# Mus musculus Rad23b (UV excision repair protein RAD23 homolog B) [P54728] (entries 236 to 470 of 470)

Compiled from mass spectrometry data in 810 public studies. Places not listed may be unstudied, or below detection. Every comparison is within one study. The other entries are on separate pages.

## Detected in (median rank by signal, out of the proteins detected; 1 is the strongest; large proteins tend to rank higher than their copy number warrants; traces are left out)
* soleus muscle	#1100 of 4200 (5 studies, 480 to 1900)
* glomerulus	#1100 of 4200 (5 studies, 810 to 3300)
* T-cell blasts	#1100 of 4100 (1 study)
* embryo head	#1500 of 7400 (1 study)
* cortical thymic epithelial cells	#930 of 2900 (1 study)
* heart	#1100 of 3800 (30 studies, middle half 870 to 1400)
* kidney	#1300 of 5500 (22 studies, middle half 1100 to 1600)
* aorta	#930 of 2800 (4 studies, 760 to 1100)
* brain endothelial cells	#1200 of 4300 (5 studies, 690 to 1600)
* liver endothelial cells	#1100 of 4100 (1 study)
* thalamus	#1300 of 5200 (2 studies, 870 to 1700)
* motor cortex	#820 of 2100 (1 study)
* LSK hematopoietic stem and progenitor cells	#710 of 1500 (1 study)
* epididymal white adipose tissue	#1300 of 4800 (5 studies, 700 to 1400)
* heart left ventricle	#980 of 2900 (5 studies, 940 to 2500)
* muscle	#1100 of 3500 (2 studies, 830 to 1300)
* right ventricle	#1300 of 4800 (4 studies, 850 to 1600)
* B cells	#1400 of 6000 (3 studies, 950 to 1800)
* activated T cells	#890 of 2300 (1 study)
* midbrain	#1300 of 5100 (1 study)
* MEF cells	#1300 of 5100 (1 study)
* dorsal root ganglion	#1700 of 7900 (3 studies, 1000 to 2600)
* CLU177 cells	#1200 of 4100 (1 study)
* forebrain excitatory neurons	#1300 of 4700 (1 study)
* left ventricle	#1300 of 4800 (5 studies, 870 to 1500)
* colon epithelial cells	#1500 of 5800 (4 studies, 460 to 2700)
* ML-1 cells	#1600 of 7000 (1 study)
* B16-F10 cells	#1700 of 7400 (1 study)
* tendon	#1100 of 3000 (2 studies, 700 to 1500)
* subcutaneous adipose tissue	#1600 of 6200 (2 studies, 1300 to 1900)
* glomerular endothelial cells	#1300 of 4000 (1 study)
* EpH4 cells	#870 of 1800 (1 study)
* back skin dermis	#890 of 1900 (1 study)
* heart infarct border zone	#1100 of 2900 (1 study)
* medial prefrontal cortex	#1000 of 2400 (1 study)
* thoracic aorta	#1900 of 7900 (1 study)
* cortical astrocytes	#1300 of 3900 (2 studies, 710 to 1900)
* hepatocellular carcinoma tumor	#710 of 1100 (1 study)
* abscess interface (Mus musculus with Staphylococcus aureus)	#1000 of 2200 (1 study)
* cochlea	#790 of 1300 (1 study)
* cortical GFP-negative cells	#1400 of 3900 (2 studies, 1100 to 1700)
* N9 microglia	#1800 of 6300 (1 study)
* mIMCD-3 cells	#1600 of 5100 (2 studies, 1000 to 2200)
* J774A.1 cells	#1700 of 5900 (1 study)
* colon secretory progenitor cells	#760 of 1100 (1 study)
* left atrium	#1700 of 5500 (1 study)
* RIL-175 cells	#1000 of 1900 (1 study)
* kidney abscess (Mus musculus with Staphylococcus aureus)	#1100 of 2100 (1 study)
* diaphragm	#1800 of 6100 (1 study)
* Y1 cells	#1400 of 3400 (1 study)
* medial forebrain bundle	#900 of 1500 (1 study)
* ventral mesencephalon	#900 of 1500 (1 study)
* quadriceps muscle	#1300 of 3100 (3 studies, 1200 to 1300)
* right atrium	#1700 of 5500 (1 study)
* primary neurons	#1700 of 5000 (2 studies, 510 to 2800)
* fetal liver HSPCs	#1500 of 3800 (1 study)
* aortic arch	#1100 of 1900 (2 studies, 1000 to 1100)
* NSC-34 cells	#1900 of 6300 (1 study)
* brown adipose tissue	#1600 of 4700 (7 studies, 1200 to 1800)
* spinal cord macrophages	#2200 of 8400 (1 study)
* splenic CD4+ T cells	#1000 of 1700 (1 study)
* Hoxb8-derived neutrophils	#1500 of 3900 (1 study)
* 3T3-L1 adipocytes	#1300 of 3000 (1 study)
* colon epithelium (Mus musculus with Citrobacter rodentium)	#1900 of 6300 (1 study)
* colon crypt stem cells	#1000 of 1600 (1 study)
* liver-recruited macrophages	#1700 of 4600 (1 study)
* urine	#1100 of 2000 (1 study)
* kidney cortex	#1100 of 1800 (1 study)
* MIN6 cells	#2400 of 8300 (1 study)
* tibialis anterior muscle	#1200 of 2000 (3 studies)
* colon absorptive progenitor cells	#1100 of 1600 (1 study)
* colon (Mus musculus with Citrobacter rodentium)	#2000 of 4700 (1 study)
* bone marrow-derived dendritic cells	#1500 of 2900 (2 studies, 1500 to 1600)
* blood myeloid cells	#2300 of 6000 (1 study)
* mixed forebrain culture	#1700 of 3300 (1 study)
* small intestine epithelium	#1900 of 4200 (2 studies, 1200 to 2700)
* lymph node fibroblastic reticular cells	#1600 of 2800 (1 study)
* cardiomyocytes	#2400 of 5800 (2 studies, 1300 to 3500)
* mesangial cells	#1900 of 3500 (1 study)
* gastric epithelial cells	#2100 of 4400 (1 study)
* bone marrow-derived dendritic cells (Mus musculus with Murine coronavirus)	#1700 of 2600 (1 study)
* lung tumor	#2400 of 5000 (2 studies, 1100 to 3700)
* activated CD4+ T cells	#2300 of 4600 (2 studies)
* induced regulatory T cells	#2200 of 3800 (1 study)
* alveolar macrophages	#2500 of 4000 (1 study)
* intestinal crypts	#2600 of 4100 (1 study)

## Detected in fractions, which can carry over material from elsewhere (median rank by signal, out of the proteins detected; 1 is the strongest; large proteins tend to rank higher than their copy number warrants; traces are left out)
* mesothelial cells, cytosol	#190 of 4200 (1 study)
* RAW264.7 cells, extracellular vesicles	#94 of 930 (1 study)
* liver, extracellular matrix	#170 of 2800 (1 study)
* small intestinal epithelial cells, cytosol	#230 of 4900 (1 study)
* stem cells, chromatin	#270 of 4300 (1 study)
* astrocytes, culture medium	#250 of 3400 (1 study)
* gonadal white adipocytes, culture medium	#400 of 6900 (1 study)
* MC38 cells, culture medium	#210 of 1800 (1 study)
* hepatic stellate cells, cytosol	#280 of 3100 (1 study)
* triceps brachii muscle, soluble fraction	#160 of 720 (1 study)
* K7M2 cells, extracellular vesicles	#160 of 700 (1 study)
* primary hepatocytes, culture medium	#340 of 2900 (1 study)
* pancreas, peptide fraction (molecular weight cut-off filtrate)	#150 of 510 (1 study)
* brain, peptide fraction (molecular weight cut-off filtrate)	#180 of 630 (1 study)
* pancreatic cancer cell lines, culture medium	#180 of 650 (1 study)
* bone marrow, cytoplasm	#600 of 7300 (1 study)
* cerebral cortex, cytosol	#640 of 8200 (1 study)
* hippocampus, cytosol	#650 of 7800 (1 study)
* 9091 pancreatic cancer cells, culture medium	#410 of 2700 (1 study)
* embryonic stem cells, cytosol	#460 of 3300 (1 study)
* cortical neuron neurites, neurites	#540 of 4500 (1 study)
* MIN6 cells, culture medium	#260 of 1100 (1 study)
* cancer-associated fibroblasts, culture medium	#480 of 3400 (1 study)
* embryonic fibroblasts, cytoplasm	#370 of 2000 (1 study)
* bone marrow neutrophils, neutrophil extracellular traps (Mus musculus with SFTS virus)	#600 of 4200 (1 study)
* cytotoxic T cells, culture medium	#300 of 1000 (1 study)
* cortical cultures, culture medium	#490 of 2500 (1 study)
* bone marrow neutrophils, neutrophil extracellular traps	#680 of 4600 (1 study)
* pancreatic cancer cells, culture medium	#540 of 2800 (1 study)
* cortical cultures, culture medium (Mus musculus with Human alphaherpesvirus 1)	#550 of 2600 (1 study)
* skeletal muscle, soluble fraction	#600 of 3100 (1 study)
* cerebral cortex, synaptoneurosomes	#1000 of 8600 (1 study)
* heart, decellularized extracellular matrix	#560 of 2600 (1 study)
* liver, nucleus	#580 of 2800 (1 study)
* lung, nuclear extract	#1000 of 7400 (1 study)
* brain endothelial cells, culture medium	#570 of 2000 (1 study)
* dermal microvascular endothelial cells, extracellular vesicles	#740 of 3300 (1 study)
* C2C12 cells, cytoplasm	#1100 of 6900 (1 study)
* kidney, nuclear extract	#1100 of 7200 (1 study)
* iKras PDAC cells, OOPS organic phase	#700 of 2800 (1 study)
* cortical neuron soma, soma	#1000 of 5800 (1 study)
* 8661 pancreatic cancer cells, culture medium	#690 of 2600 (1 study)
* primary myoblasts, cytoplasm	#850 of 3800 (1 study)
* embryonic stem cells, nucleus	#1000 of 5400 (2 studies, 950 to 1100)
* hippocampus, synaptosomes	#1200 of 6600 (2 studies, 770 to 1600)
* retina outer nuclear layer, outer nuclear layer	#820 of 3200 (1 study)
* striatum, synaptosomes	#1300 of 7800 (1 study)
* embryonic stem cells, chromatin	#1300 of 7900 (1 study)
* retina photoreceptor segments, photoreceptor segments	#820 of 3000 (1 study)
* cerebral cortex, synaptosomes	#1300 of 8100 (1 study)
* brain endothelial cells, extracellular vesicles	#1100 of 4900 (1 study)
* liver, cytoplasm	#1200 of 6600 (1 study)
* pancreas, soluble fraction	#970 of 4000 (1 study)
* embryonic fibroblasts, membranes	#950 of 3700 (1 study)
* liver, nuclear extract	#1300 of 6500 (1 study)
* liver, membranes	#920 of 3400 (1 study)
* gastrocnemius muscle, soluble fraction	#1000 of 4300 (1 study)
* MH-S cells, extracellular vesicles	#1100 of 4300 (1 study)
* GT1-7 cells, light organelle pellet	#960 of 3500 (1 study)
* frontal cortex, synaptosomes	#890 of 3000 (1 study)
* liver, post-nuclear supernatant	#1000 of 3800 (1 study)
* E0771 LM2 cells, plasma membrane	#1000 of 3300 (1 study)
* brain, synaptoneurosomes	#1200 of 4300 (1 study)
* mesothelial cells, membranes	#1500 of 6000 (1 study)
* small intestinal epithelial cells, membranes	#1700 of 6400 (1 study)
* brain microvessels, microvascular fragments	#2000 of 9100 (1 study)
* bone marrow, membranes	#2500 of 8500 (1 study)

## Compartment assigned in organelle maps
* cytoplasm	liver

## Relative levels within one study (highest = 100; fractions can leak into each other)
* glomerular endothelial cells 100, mesangial cells 47, podocytes 23
* spleen 100, thymus 99, lung 82
* 4-cell embryo 100, MII oocytes 86, late 2-cell embryo 82, 8-cell embryo 73, down to blastocyst 48
* microglia 100, cultured microglia 65, BV-2 cells 40
* liver 100, brain 72, kidney 50
* liver 100, skeletal muscle 95, kidney 85, heart 73, down to spleen 31
* sciatic nerve 100, paw skin 74, dorsal root ganglion 64, dorsal spinal cord 36
* fractions of neural stem cells: cytosol 100, whole 52, nucleus 13

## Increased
* conditioned medium of lethally irradiated mouse 3T3-J2 fibroblast feeder cells | low-quality vs standard-quality feeder layer, medium at 6 h | 1.6-fold (n=3)
* primary B cells from mouse lymph nodes | activated vs naive | 1.8-fold (n=3)
* B cells purified from lymph nodes of adult C57BL/6 mice | anti-CD40 (40 h) vs naive | 1.6-fold (n=3)
* B cells purified from lymph nodes of adult C57BL/6 mice | anti-IgM (40 h) vs naive | 1.5-fold (n=3)
* B cells purified from lymph nodes of adult C57BL/6 mice | anti-IgM + anti-CD40 + IL-4 (40 h) vs naive | 1.6-fold (n=3)
* B cells purified from lymph nodes of adult C57BL/6 mice | anti-IgM + IL-4 (40 h) vs naive | 1.5-fold (n=3)
* blood plasma of haptoglobin-knockout mice | 5 days after Trypanosoma brucei brucei infection vs before infection, in haptoglobin-knockout mice | 2.5-fold (n=4)
* mouse embryonic fibroblasts and early iPSC colonies during reprogramming with Yamanaka factors | day 3 vs day 0 of reprogramming, CYLD-deficient | 1.7-fold (n=3)
* medium conditioned for 24 h by gonadal white adipose tissue adipocytes from high-fat-diet-fed mice | medium from Atg7 knockout adipocytes vs medium from wild type adipocytes, both on high-fat diet | 1.5-fold (n=4)
* primary hepatocytes isolated from mouse liver, cultured | Lrrc58 siRNA A vs scramble siRNA | 1.4-fold (n=5)
* inguinal white adipose tissue of adult male C57BL/6J mice | high-fat diet-induced obesity vs chow-fed control | 2.2-fold (n=5)
* kidney of adult mice | unilateral ureteral obstruction vs sham operation | 3.8-fold (n=5)
* cultured primary mouse mast cells | IL-4 vs untreated | 1.6-fold (n=4)
* cultured primary mouse mast cells | IgE and IL-4 vs untreated | 1.6-fold (n=4)
* mouse MBEC4 brain microvascular endothelial cells | low arginine vs normal arginine medium, both with GCN2iB | 1.6-fold (n=3)
* matrix vesicles isolated from extracellular matrix of MC3T3-E1 mouse osteoblast cultures | day 21 vs day 7 of osteogenic differentiation | 1.6-fold (n=3)
* mouse NIH-3T3 fibroblasts | valinomycin vs vehicle | 1.8-fold (n=3)
* oocytes isolated from mouse ovaries | postnatal day 5 vs day 2 | 1.6-fold (n=6)
* phagosomes isolated from RAW264.7 mouse macrophages | IFN-γ activation vs resting | quantified only in IFN-γ (n=3)
* 24 h urine collections from adult LRP2(fl/fl);apoE-Cre mice | proximal tubule megalin deletion vs Cre-negative control, before cardiac arrest and CPR | 2.7-fold (n=2)

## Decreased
* conditioned medium (secretome) of cultured wild-type mouse bone marrow-derived macrophages | M1 polarisation vs M0, wild-type macrophages | 2.2-fold (n=4)
* primary CD4+ T cells from mice transduced with an empty vector | CD3/CD28 activation for 48 h vs non-stimulated, empty vector | 1.6-fold (n=4)
* femoral diaphysis of C57BL/6J mice flown on the International Space Station | microgravity vs artificial 1 g, both during spaceflight | 1.8-fold (n=5)
* neutrophils differentiated from mouse Hoxb8 cells for 4 days vs mouse Hoxb8 cell-derived progenitors, before differentiation | day 4 neutrophils vs day 0 progenitors, control cells | 1.7-fold (n=3)
* oocyte-like cells (mini-oocytes) induced in culture from mouse embryonic stem cells vs fully grown oocytes collected from ovaries of mice | 4F mini-oocytes (day 21) vs in vivo fully grown oocytes | 3.2-fold (n=3)
* oocyte-like cells (mini-oocytes) induced in culture from mouse embryonic stem cells vs fully grown oocytes collected from ovaries of mice | 8F mini-oocytes (day 21) vs in vivo fully grown oocytes | 2-fold (n=3)
* primary hepatocytes isolated from liver of adult male C57BL/6NTac mice and 2D-cultured vs liver of adult male C57BL/6NTac mice | 24 h 2D culture of primary hepatocytes vs whole liver | 2.8-fold (n=8)

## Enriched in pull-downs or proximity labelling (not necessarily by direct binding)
* anti-FLAG pull-downs from Atg7 knockout mouse embryonic fibroblasts | ATG7(1) pull-down vs empty vector pull-down | 2-fold (n=3)
* anti-FLAG pull-downs from crosslinked chromatin of mouse embryonic stem cells | wild-type Morc3-3xFLAG rescue pull-down vs untagged control pull-down | quantified only in Morc3 wt rescue (n=3)

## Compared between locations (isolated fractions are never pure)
* extracellular vesicles from mouse 4T1 breast cancer cells | MoVes vs large EVs | 1.5-fold lower (n=3)
* Mus musculus | brain capillary fraction vs whole brain lysate | 2.2-fold lower (n=4)
* Mus musculus | cerebellum vs frontal cortex | 1.6-fold lower (n=8)
* Mus musculus | GFP-positive interneurons vs GFP-negative cells, both sham | 1.5-fold higher (n=6)
* Mus musculus | dorsal spinal cord vs dorsal root ganglia | 1.7-fold lower (n=6)
* FACS-sorted cells from mouse embryonic stem cell-derived gastruloids | RFP-positive vs reporter-negative cells | 1.8-fold lower (n=3)
* Mus musculus | kidney vs brain | 1.5-fold lower (n=2)
* Mus musculus nuclear extract | kidney vs liver, ZT10 | 2.5-fold lower (n=3)
* Mus musculus | liver vs brain | 1.4-fold higher (n=2)
* Mus musculus | lung vs kidney | quantified only in lung (n=3)
* Mus musculus | mesangial cells vs endothelial cells | 2.1-fold lower (n=5)
* mouse neural stem cells | nucleus vs whole cell input | 3.5-fold lower (n=4)
* mouse neural stem cells | nucleus vs cytosol | 7.1-fold lower (n=4)
* Mus musculus | podocytes vs endothelial cells | 4.5-fold lower (n=5)
* Mus musculus | epithelial cell-enriched fraction vs whole jejunum tissue | 1.6-fold lower (n=9)
* Mus musculus T-cell blasts | TIS vs parental cell lysate | 2.1-fold lower (n=3)
* Mus musculus T-cell blasts | exosomes vs parental cell lysate | 2.4-fold lower (n=3)

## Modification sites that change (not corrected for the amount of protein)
* S160 phosphorylation (P54728): mouse 3T3-L1 adipocytes differentiated in culture | insulin (100 nM, 10 min) vs no insulin, in control cells | 3.7-fold higher (n=6)
* S160 phosphorylation (P54728): mouse 3T3-L1 adipocytes differentiated in culture | insulin (100 nM, 10 min) vs no insulin, in dexamethasone-treated cells | 2.9-fold higher (n=4)
* S160 phosphorylation (P54728): mouse 3T3-L1 adipocytes differentiated in culture | insulin (100 nM, 10 min) vs no insulin, in TNF-treated cells | 3.3-fold higher (n=4)
* S160 phosphorylation (P54728): mouse 3T3-L1 adipocytes differentiated in culture | insulin (100 nM, 10 min) vs no insulin, in MPQ-treated cells | 4.8-fold higher (n=4)
* S160 phosphorylation (P54728): mouse Ba/F3 pro-B cells expressing JAK2 | JAK2 V617F vs wild-type JAK2, both untreated | 2.1-fold higher (n=4)
* S160 phosphorylation (P54728): mouse Ba/F3 pro-B cells expressing JAK2 | EPO vs untreated, wild-type JAK2 | 2.7-fold higher (n=4)
* S160 phosphorylation (P54728): mouse Ba/F3 pro-B cells expressing JAK2 | ruxolitinib and EPO vs EPO alone, wild-type JAK2 | 4.5-fold lower (n=4)
* S160 phosphorylation (P54728): mouse embryonic stem cells (E14TG2a) differentiated towards epiblast-like cells | 5 min of epiblast-like cell induction vs untreated | 3.6-fold higher (n=4)
* S160 phosphorylation (P54728): mouse embryonic stem cells (E14TG2a) differentiated towards epiblast-like cells | 30 min of epiblast-like cell induction vs untreated | 6-fold higher (n=4)
* S160 phosphorylation (P54728): mouse embryonic stem cells (E14TG2a) differentiated towards epiblast-like cells | 1 h of epiblast-like cell induction vs untreated | 6.4-fold higher (n=4)
* T155 phosphorylation (P54728): mouse 3T3-L1 adipocytes differentiated in culture | insulin (100 nM, 10 min) vs no insulin, in control cells | 3.5-fold higher (n=6)
* T155 phosphorylation (P54728): mouse 3T3-L1 adipocytes differentiated in culture | insulin (100 nM, 10 min) vs no insulin, in dexamethasone-treated cells | 3.1-fold higher (n=4)
* T155 phosphorylation (P54728): mouse 3T3-L1 adipocytes differentiated in culture | insulin (100 nM, 10 min) vs no insulin, in antimycin A-treated cells | 4.7-fold higher (n=4)
* T155 phosphorylation (P54728): mouse 3T3-L1 adipocytes differentiated in culture | chronic insulin vs untreated, both insulin-stimulated | 2.9-fold lower (n=4)
* T155 phosphorylation (P54728): mouse Ba/F3 pro-B cells expressing JAK2 | JAK2 V617F vs wild-type JAK2, both untreated | 1.9-fold higher (n=4)
* T155 phosphorylation (P54728): mouse Ba/F3 pro-B cells expressing JAK2 | EPO vs untreated, wild-type JAK2 | 2.5-fold higher (n=4)
* T155 phosphorylation (P54728): mouse Ba/F3 pro-B cells expressing JAK2 | ruxolitinib and EPO vs EPO alone, wild-type JAK2 | 3.8-fold lower (n=4)
* T155 phosphorylation (P54728): mouse Ba/F3 pro-B cells expressing JAK2 V617F | MEK inhibitor vs DMSO | quantified only in DMSO (n=4)
* T155 phosphorylation (P54728): mouse embryonic stem cells (E14TG2a) differentiated towards epiblast-like cells | 5 min of epiblast-like cell induction vs untreated | 15-fold higher (n=4)
* T155 phosphorylation (P54728): mouse embryonic stem cells (E14TG2a) differentiated towards epiblast-like cells | 30 min of epiblast-like cell induction vs untreated | 23-fold higher (n=4)
* T155 phosphorylation (P54728): mouse embryonic stem cells (E14TG2a) differentiated towards epiblast-like cells | 1 h of epiblast-like cell induction vs untreated | 21-fold higher (n=4)
* T159 phosphorylation (P54728): mouse 3T3-L1 adipocytes differentiated in culture | insulin (100 nM, 10 min) vs no insulin, in control cells | 3.6-fold higher (n=6)
* T159 phosphorylation (P54728): mouse 3T3-L1 adipocytes differentiated in culture | insulin (100 nM, 10 min) vs no insulin, in MPQ-treated cells | 8-fold higher (n=4)
* T159 phosphorylation (P54728): mouse 3T3-L1 adipocytes differentiated in culture | chronic insulin vs untreated, both insulin-stimulated | 2.9-fold lower (n=4)
* T159 phosphorylation (P54728): mouse embryonic stem cells (E14TG2a) differentiated towards epiblast-like cells | 30 min of epiblast-like cell induction vs untreated | 45-fold higher (n=4)
* T159 phosphorylation (P54728): mouse embryonic stem cells (E14TG2a) differentiated towards epiblast-like cells | 1 h of epiblast-like cell induction vs untreated | 26-fold higher (n=4)
* T262 phosphorylation (P54728): cortex of 4-6 week-old mice | TrkC D240A;D242A knock-in vs wild type | 1.3-fold lower (n=4)